Myxococcus xanthus cmk – Cytidylate kinase

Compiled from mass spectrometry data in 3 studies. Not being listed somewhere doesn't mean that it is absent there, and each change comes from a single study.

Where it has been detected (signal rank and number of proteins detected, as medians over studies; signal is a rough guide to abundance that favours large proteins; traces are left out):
* cultured cells: #1200 of 4300 (3 studies, 1100 to 1400)

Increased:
* ddiA deletion vs wild type, in exponentially growing suspension cultures of Myxococcus xanthus DK1622 in CTT medium: 2.2-fold (n=4)
* ddiA deletion vs wild type, both treated with mitomycin C for 5 h, in exponentially growing suspension cultures of Myxococcus xanthus DK1622 in CTT medium: 1.5-fold (n=4)